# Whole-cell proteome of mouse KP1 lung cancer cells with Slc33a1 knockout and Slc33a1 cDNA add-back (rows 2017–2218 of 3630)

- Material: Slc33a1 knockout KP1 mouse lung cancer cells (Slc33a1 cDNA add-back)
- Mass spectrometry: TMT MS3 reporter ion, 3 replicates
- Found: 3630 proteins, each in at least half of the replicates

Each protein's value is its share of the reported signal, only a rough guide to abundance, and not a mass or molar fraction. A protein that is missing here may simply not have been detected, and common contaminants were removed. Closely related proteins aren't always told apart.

Recombining binding protein suppressor of hairless (Rbpj) [P31266]: 94 ppm; Casein kinase I isoform delta (Csnk1d) [Q3USK2]: 94 ppm; Band 4.1-like protein 5 (Epb41l5) [Q8BGS1]: 94 ppm; Cytochrome c oxidase assembly protein COX16 homolog, mitochondrial (Gm20498) [E9PVN6]: 94 ppm; 1-acyl-sn-glycerol-3-phosphate acyltransferase (Agpat1) [A0A0R4J263]: 94 ppm; Gem (Nuclear organelle) associated protein 4 (Gemin4) [Q6P6L6]: 94 ppm; Neurocalcin-delta (Ncald) [Q91X97]: 94 ppm; Mediator of DNA damage checkpoint protein 1 (Mdc1) [E9QK89]: 94 ppm; Heme A synthase COX15 (Cox15) [Q8BJ03]: 94 ppm.
Pleiotropic regulator 1 (Plrg1) [Q922V4]: 94 ppm; Integrin alpha-5 (Itga5) [P11688]: 94 ppm; UMP-CMP kinase (Cmpk1) [Q9DBP5]: 94 ppm; Mini-chromosome maintenance complex-binding protein (Mcmbp) [Q8R3C0]: 94 ppm; ATP-dependent RNA helicase DDX51 (Ddx51) [Q6P9R1]: 94 ppm; U1 small nuclear ribonucleoprotein C (Snrpc) [A0A3B2WCR6]: 94 ppm; Large ribosomal subunit protein mL45 (Mrpl45) [Q9D0Q7]: 93 ppm; PEST proteolytic signal-containing nuclear protein (Pcnp) [Q6P8I4]: 93 ppm; U6 snRNA-associated Sm-like protein LSm7 (Lsm7) [Q9CQQ8]: 93 ppm.
Microprocessor complex subunit DGCR8 (Dgcr8) [Q9EQM6]: 93 ppm; Short/branched chain specific acyl-CoA dehydrogenase, mitochondrial (Acadsb) [Q9DBL1]: 93 ppm; Arf-GAP with Rho-GAP domain, ANK repeat and PH domain-containing protein 3 (Arap3) [Q8R5G7]: 93 ppm; Rac GTPase-activating protein 1 (Racgap1) [Q9WVM1]: 93 ppm; Histone-lysine N-methyltransferase EHMT2 (Ehmt2) [A2CG76]: 93 ppm; Serum paraoxonase/arylesterase 2 (Pon2) [Q62086]: 93 ppm; Dedicator of cytokinesis protein 1 (Dock1) [Q8BUR4]: 93 ppm; FAS-associated factor 1 (Faf1) [P54731]: 93 ppm; Thioredoxin reductase 1, cytoplasmic (Txnrd1) [Q9JMH6]: 93 ppm.
Galectin-3-binding protein (Lgals3bp) [Q07797]: 93 ppm; COP9 signalosome complex subunit 8 (Cops8) [Q8VBV7]: 93 ppm; DnaJ homolog subfamily B member 12 (Dnajb12) [Q8C4C9]: 92 ppm; Ribosome-recycling factor, mitochondrial (Mrrf) [Q9D6S7]: 92 ppm; DDB1- and CUL4-associated factor 7 (Dcaf7) [P61963]: 92 ppm; Phosphatidate cytidylyltransferase, mitochondrial (Tamm41) [G5E881]: 92 ppm; RNA polymerase II subunit A C-terminal domain phosphatase SSU72 (Ssu72) [Q9CY97]: 92 ppm; RING finger protein 214 (Rnf214) [Q8BFU3]: 92 ppm; Breast cancer metastasis-suppressor 1-like protein (Brms1l) [Q3U1T3]: 92 ppm.
General transcription and DNA repair factor IIH helicase/translocase subunit XPB (Ercc3) [P49135]: 92 ppm; Protein SEC13 homolog (Sec13) [Q9D1M0]: 92 ppm; Ubiquitin-conjugating enzyme E2 G2 (Ube2g2) [P60605]: 92 ppm; NEDD8-activating enzyme E1 regulatory subunit (Nae1) [Q8VBW6]: 92 ppm; Extracellular matrix protein 1 (Ecm1) [F8WI14]: 92 ppm; Cadherin-13 (Cdh13) [Q9WTR5]: 91 ppm; Nucleoporin NUP35 (Nup35) [Q8R4R6]: 91 ppm; Lysosome membrane protein 2 (Scarb2) [O35114]: 91 ppm; Peptidyl-prolyl cis-trans isomerase E (Ppie) [Q9QZH3]: 91 ppm.
RAB31, member RAS oncogene family (Rab31) [Q3TXV4]: 91 ppm; Testis-expressed protein 10 (Tex10) [Q3URQ0]: 91 ppm; GDP-fucose protein O-fucosyltransferase 1 (Pofut1) [Q91ZW2]: 91 ppm; Nipped-B-like protein (Nipbl) [Q6KCD5]: 91 ppm; RAC-alpha serine/threonine-protein kinase (Akt1) [P31750]: 91 ppm; Serine/threonine-protein kinase 24 (Stk24) [Q99KH8]: 91 ppm; Prolyl-tRNA synthetase (Pars2) [A8Y5T6]: 91 ppm; Large ribosomal subunit protein uL16m (Mrpl16) [Q99N93]: 91 ppm; U5 small nuclear ribonucleoprotein 40 kDa protein (Snrnp40) [Q6PE01]: 91 ppm.
Synaptosomal-associated protein (Snap23) [Q9D3L3]: 90 ppm; Monoacylglycerol lipase ABHD6 (Abhd6) [Q8R2Y0]: 90 ppm; Outer kinetochore KNL1 complex subunit ZWINT (Zwint) [Q9CQU5]: 90 ppm; Protein ITPRID2 (Itprid2) [Q922B9]: 90 ppm; Isobutyryl-CoA dehydrogenase, mitochondrial (Acad8) [A0A0R4J0P1]: 90 ppm; tRNA (adenine(58)-N(1))-methyltransferase non-catalytic subunit TRM6 (Trmt6) [Q8CE96]: 90 ppm; ADP-ribosylation factor-like protein 1 (Arl1) [P61211]: 90 ppm; Guanine nucleotide-binding protein subunit alpha-13 (Gna13) [P27601]: 90 ppm; Peripheral plasma membrane protein CASK (Cask) [O70589]: 90 ppm.
Ras and Rab interactor 1 (Rin1) [A0A2C9F2A2]: 89 ppm; Peroxisomal biogenesis factor 19 (Pex19) [Q8VCI5]: 89 ppm; Vacuolar protein sorting-associated protein 33A (Vps33a) [Q9D2N9]: 89 ppm; Proteasome subunit beta type-5 (Psmb5) [O55234]: 89 ppm; Sodium/potassium-transporting ATPase subunit beta-1 (Atp1b1) [P14094]: 89 ppm; 14 kDa phosphohistidine phosphatase (Phpt1) [Q9DAK9]: 89 ppm; 5'-AMP-activated protein kinase catalytic subunit alpha-1 (Prkaa1) [Q5EG47]: 89 ppm; Alcohol dehydrogenase class-3 (Adh5) [P28474]: 89 ppm; Small acidic protein (Smap) [Q9R0P4]: 89 ppm.
Vascular cell adhesion protein 1 (Vcam1) [P29533]: 89 ppm; Barrier-to-autointegration factor (Banf1) [O54962]: 89 ppm; 28S ribosomal protein S10, mitochondrial (Mrps10) [G5E8U5]: 89 ppm; Calcium uptake protein 2, mitochondrial (Micu2) [Q8CD10]: 89 ppm; Tyrosine-protein phosphatase non-receptor type 2 (Ptpn2) [Q06180]: 89 ppm; Ataxin-10 (Atxn10) [P28658]: 89 ppm; Actin-binding protein WASF2 (Wasf2) [Q8BH43]: 88 ppm; Small ribosomal subunit protein bS1m (Mrps28) [Q9CY16]: 88 ppm; Vacuolar protein sorting-associated protein 26A (Vps26a) [P40336]: 88 ppm.
Elongin-C (Eloc) [A0A087WNT1]: 88 ppm; Dynamin GTPase (Dnm2) [F8WIV5]: 88 ppm; STEAP1 protein (Steap1) [Q9CWR7]: 88 ppm; Copine-8 (Cpne8) [Q9DC53]: 88 ppm; Vasodilator-stimulated phosphoprotein (Vasp) [P70460]: 88 ppm; DnaJ homolog subfamily C member 7 (Dnajc7) [A0A6I8MWX8]: 88 ppm; Small ubiquitin-related modifier (Sumo3) [G3UZA7]: 87 ppm; Cyclin-dependent kinase 13 (Cdk13) [Q69ZA1]: 87 ppm; Small ribosomal subunit protein eS21 (Rps21) [Q9CQR2]: 87 ppm.
H(+)/Cl(-) exchange transporter 5 (Clcn5) [Q9WVD4]: 87 ppm; Conserved oligomeric Golgi complex subunit 4 (Cog4) [Q8R1U1]: 87 ppm; Oxidoreductase NAD-binding domain-containing protein 1 (Oxnad1) [Q8VE38]: 87 ppm; tRNA (guanine(26)-N(2))-dimethyltransferase (Trmt1) [Q3TX08]: 87 ppm; Guanine nucleotide-binding protein-like 1 (Gnl1) [P36916]: 87 ppm; Nondiscriminating glutamyl-tRNA synthetase EARS2, mitochondrial (Ears2) [Q9CXJ1]: 86 ppm; Sentrin-specific protease 3 (Senp3) [Q9EP97]: 86 ppm; Ribosomal RNA processing protein 1 homolog A (Rrp1) [P56183]: 86 ppm; Squalene monooxygenase (Sqle) [P52019]: 86 ppm.
Zinc finger CCCH domain-containing protein 8 (Zc3h8) [Q9JJ48]: 86 ppm; Torsin-1A-interacting protein 2 (Tor1aip2) [Q8BYU6]: 86 ppm; Probable ATP-dependent RNA helicase DDX20 (Ddx20) [Q9JJY4]: 86 ppm; Frataxin, mitochondrial (Fxn) [O35943]: 86 ppm; Tumor protein D54 (Tpd52l2) [A2AUD5]: 86 ppm; Spermidine synthase (Srm) [Q64674]: 85 ppm; V-type proton ATPase subunit C 1 (Atp6v1c1) [Q9Z1G3]: 85 ppm; H/ACA ribonucleoprotein complex subunit DKC1 (Dkc1) [Q9ESX5]: 85 ppm; Polycomb protein Suz12 (Suz12) [Q80U70]: 85 ppm.
HEAT repeat-containing protein 5A (Heatr5a) [Q5PRF0]: 85 ppm; Clathrin interactor 1 (Clint1) [Q5SUH7]: 85 ppm; Serine/threonine-protein kinase OSR1 (Oxsr1) [Q6P9R2]: 85 ppm; Intersectin-1 (Itsn1) [E9Q0N0]: 85 ppm; Phosphatase and actin regulator 4 (Phactr4) [Q501J7]: 85 ppm; Complex I-B14.7 (Ndufa11) [G5E814]: 85 ppm; Nucleolar protein 16 (Nop16) [Q9CPT5]: 85 ppm; Mitochondrial import inner membrane translocase subunit Tim9 (Timm9) [Q9WV98]: 85 ppm; Platelet-activating factor acetylhydrolase IB subunit beta (Pafah1b1) [P63005]: 84 ppm.
Protein argonaute-2 (Ago2) [Q8CJG0]: 84 ppm; N-acetylneuraminate-9-phosphate synthase (Nans) [Q99J77]: 84 ppm; Nuclear factor NF-kappa-B p100 subunit (Nfkb2) [Q9WTK5]: 84 ppm; WD repeat and HMG-box DNA-binding protein 1 (Wdhd1) [A0A2K6EDP7]: 84 ppm; 5-cytosine rRNA methyltransferase NSUN4 (Nsun4) [Q9CZ57]: 84 ppm; Xaa-Pro aminopeptidase 3 (Xpnpep3) [B7ZMP1]: 84 ppm; Prostaglandin F2 receptor negative regulator (Ptgfrn) [Q9WV91]: 84 ppm; Pre-mRNA cleavage complex 2 protein Pcf11 (Pcf11) [G3X9Z4]: 84 ppm; Superoxide dismutase [Mn], mitochondrial (Sod2) [P09671]: 84 ppm.
AT-rich interactive domain-containing protein 1A (Arid1a) [E9QAQ7]: 84 ppm; RNA-binding protein 5 (Rbm5) [Q91YE7]: 84 ppm; Zinc transporter ZIP10 (Slc39a10) [Q6P5F6]: 84 ppm; Large proline-rich protein BAG6 (Bag6) [Q9Z1R2]: 84 ppm; ATP-dependent (S)-NAD(P)H-hydrate dehydratase (Naxd) [K3W4M4]: 83 ppm; Formin-binding protein 1-like (Fnbp1l) [E9PUI5]: 83 ppm; Acyl carrier protein, mitochondrial (Ndufab1) [Q9CR21]: 83 ppm; Maleylacetoacetate isomerase (Gstz1) [Q9WVL0]: 83 ppm; Signal peptidase complex subunit 3 (Spcs3) [Q6ZWQ7]: 83 ppm.
Protein FAM98A (Fam98a) [Q3TJZ6]: 83 ppm; Ribosome quality control complex subunit NEMF (Nemf) [Q8CCP0]: 83 ppm; PAX3- and PAX7-binding protein 1 (Paxbp1) [P58501]: 83 ppm; Golgi SNAP receptor complex member 1 (Gosr1) [O88630]: 83 ppm; F-actin-capping protein subunit alpha-2 (Capza2) [P47754]: 83 ppm; Zyxin (Zyx) [Q62523]: 83 ppm; Transcription factor A, mitochondrial (Tfam) [P40630]: 83 ppm; Enhancer of rudimentary homolog (Erh) [G3UW85]: 82 ppm; Aspartyl aminopeptidase (Dnpep) [Q3TVK3]: 82 ppm.
Prolyl endopeptidase-like (Prepl) [Q8C167]: 82 ppm; Beta-arrestin-2 (Arrb2) [Q91YI4]: 82 ppm; ATP-dependent RNA helicase DDX55 (Ddx55) [Q6ZPL9]: 82 ppm; Non-specific protein-tyrosine kinase (Ptk2) [A0A5F8MPY3]: 82 ppm; Nucleoporin NUP188 (Nup188) [Q6ZQH8]: 82 ppm; Signal recognition particle 14 kDa protein (Srp14) [P16254]: 82 ppm; Mediator of RNA polymerase II transcription subunit 8 (Med8) [Q9D7W5]: 82 ppm; Predicted gene, 35315 (Gm35315) [A0A1B0GRI2]: 82 ppm; ATPase inhibitor, mitochondrial (Atp5if1) [O35143]: 82 ppm.
Haloacid dehalogenase-like hydrolase domain-containing 5 (Hdhd5) [Q91WM2]: 81 ppm; Calcium homeostasis endoplasmic reticulum protein (Cherp) [G5E8I8]: 81 ppm; Isoamyl acetate-hydrolyzing esterase 1 homolog (Iah1) [Q9DB29]: 81 ppm; DNA-directed RNA polymerase I subunit RPA34 (Polr1g) [Q76KJ5]: 81 ppm; Transmembrane 9 superfamily member 2 (Tm9sf2) [P58021]: 81 ppm; Phosphatidylinositol 3,4,5-trisphosphate 5-phosphatase 2 (Inppl1) [Q6P549]: 81 ppm; Beta-2-syntrophin (Sntb2) [B7ZNU9]: 81 ppm; Amyloid-beta precursor protein (App) [P12023]: 81 ppm; Actin-related protein 2/3 complex subunit 4 (Arpc4) [P59999]: 81 ppm.
Serine palmitoyltransferase 2 (Sptlc2) [P97363]: 81 ppm; B-TFIID TATA-box-binding protein-associated factor 1 (Btaf1) [E9QAE3]: 81 ppm; Serine/arginine-rich splicing factor 10 (Srsf10) [Q9R0U0]: 80 ppm; E3 ubiquitin-protein ligase TRIM32 (Trim32) [Q8CH72]: 80 ppm; UBX domain-containing protein 7 (Ubxn7) [G5E8R8]: 80 ppm; Glutathione reductase, mitochondrial (Gsr) [P47791]: 80 ppm; Thioredoxin domain-containing protein 9 (Txndc9) [Q9CQ79]: 80 ppm; Glucose-6-phosphate 1-dehydrogenase X (G6pdx) [Q00612]: 80 ppm; Alpha-galactosidase (Gla) [Q8BGZ6]: 80 ppm.
Annexin A8 (Anxa8) [O35640]: 80 ppm; Aquaporin-5 (Aqp5) [Q9WTY4]: 80 ppm; RING1 and YY1-binding protein (Rybp) [Q8CCI5]: 80 ppm; Proteasome subunit beta type-3 (Psmb3) [Q9R1P1]: 80 ppm; Selenoprotein F (Selenof) [A0A0R4J0K1]: 80 ppm; Epsin-2 (Epn2) [J3QNT7]: 80 ppm; Sorting nexin-6 (Snx6) [Q6P8X1]: 80 ppm; Mitotic deacetylase-associated SANT domain protein (Mideas) [E9Q2I4]: 79 ppm; Basal cell adhesion molecule (Bcam) [Q9R069]: 79 ppm.
Dehydrogenase/reductase SDR family member 7 (Dhrs7) [Q9CXR1]: 79 ppm; Transmembrane protein 43 (Tmem43) [Q9DBS1]: 79 ppm; 1-phosphatidylinositol 4,5-bisphosphate phosphodiesterase beta-3 (Plcb3) [P51432]: 79 ppm; ATP-binding cassette sub-family C member 4 (Abcc4) [E9Q236]: 79 ppm; Transmembrane protein 87A (Tmem87a) [A2AQJ6]: 79 ppm; FAST kinase domain-containing protein 2, mitochondrial (Fastkd2) [Q922E6]: 79 ppm; Ribosome biogenesis protein WDR12 (Wdr12) [Q9JJA4]: 79 ppm; Large ribosomal subunit protein uL30-like 1 (Rpl7l1) [Q9D8M4]: 79 ppm; FH1/FH2 domain-containing protein 1 (Fhod1) [Q6P9Q4]: 79 ppm.
Cytochrome c oxidase subunit 4 isoform 1, mitochondrial (Cox4i1) [P19783]: 79 ppm; Serine/threonine-protein kinase PAK 4 (Pak4) [Q8BTW9]: 79 ppm; Cleavage stimulation factor subunit 1 (Cstf1) [Q99LC2]: 79 ppm; Lysine-specific demethylase 3B (Kdm3b) [Q6ZPY7]: 79 ppm; Probable rRNA-processing protein EBP2 (Ebna1bp2) [Q9D903]: 79 ppm; Prefoldin subunit 3 (Vbp1) [P61759]: 78 ppm; Erlin-1 (Erlin1) [Q91X78]: 78 ppm; Annexin A6 (Anxa6) [P14824]: 78 ppm; Four and a half LIM domains protein 3 (Fhl3) [Q9R059]: 78 ppm.
Cytosolic purine 5'-nucleotidase (Nt5c2) [E9Q9M1]: 78 ppm; DET1- and DDB1-associated protein 1 (Dda1) [Q9D9Z5]: 78 ppm; Dual E2 ubiquitin-conjugating enzyme/E3 ubiquitin-protein ligase BIRC6 (Birc6) [O88738]: 78 ppm; Sulfite oxidase, mitochondrial (Suox) [Q8R086]: 77 ppm.